# Macaca fascicularis Alpha-centractin (ACTR1A)

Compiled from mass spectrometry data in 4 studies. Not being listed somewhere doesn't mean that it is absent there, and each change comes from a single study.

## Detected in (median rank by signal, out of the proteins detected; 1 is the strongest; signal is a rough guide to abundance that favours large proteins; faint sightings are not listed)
cerebral cortex — no. 360 of 5300 (1 study)
spinal cord — no. 460 of 5200 (1 study)
sperm — no. 670 of 1500 (1 study)
liver — no. 1200 of 4300 (1 study)

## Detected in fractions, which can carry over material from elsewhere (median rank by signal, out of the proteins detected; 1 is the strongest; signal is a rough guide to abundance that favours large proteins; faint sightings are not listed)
cerebral cortex, synaptosomes — no. 1100 of 7900 (1 study)